Protein FAM107B (Fam107b), Rattus norvegicus

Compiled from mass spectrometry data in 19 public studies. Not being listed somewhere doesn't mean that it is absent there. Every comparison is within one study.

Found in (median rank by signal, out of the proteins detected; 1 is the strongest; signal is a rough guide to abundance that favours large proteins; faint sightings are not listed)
  cerebellar white matter: #430 of 4900 (1 study)
  spermatocytes: #470 of 4300 (1 study)
  spermatids: #650 of 4200 (1 study)
  spleen: #530 of 2600 (1 study)
  cerebellum molecular layer: #910 of 5100 (1 study)
  testis: #860 of 3000 (4 studies, 680 to 1100)
  glomerulus: #1400 of 6200 (1 study)
  Sertoli cells: #1700 of 4400 (1 study)
  heart primordium: #2500 of 7200 (1 study)
  kidney tubules: #2600 of 5900 (1 study)
  primitive heart tube: #3200 of 7100 (1 study)
  liver: #2300 of 3800 (6 studies, 1700 to 3100)
  neurointermediate lobe of pituitary: #3200 of 7000 (1 study)
  lung: #2600 of 3900 (2 studies, 1800 to 3500)
  submandibular gland: #2900 of 4700 (1 study)
  kidney: #3100 of 5100 (5 studies, 1500 to 3300)
  spinal cord: #4800 of 7100 (1 study)

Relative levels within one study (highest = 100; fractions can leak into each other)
  spleen 100, testis 89, kidney 19, lung 12, down to liver 11
  testis 100, kidney 21, lung 17

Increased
  Tbx18 transduction vs GFP transduction, in neonatal rat ventricular myocytes in culture: 1.7-fold (n=5)
  Fbxw7 siRNA knockdown vs non-targeting control siRNA, in rat primary oligodendrocyte precursor cells differentiated into oligodendrocytes in culture for 72 h after siRNA electroporation: 2.1-fold (n=5)

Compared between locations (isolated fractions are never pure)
  tubules vs glomeruli, after ex vivo perifusion, in Rattus norvegicus: 3.6-fold lower (n=3)
  testis vs kidney, in Rattus norvegicus: 5-fold higher (n=4)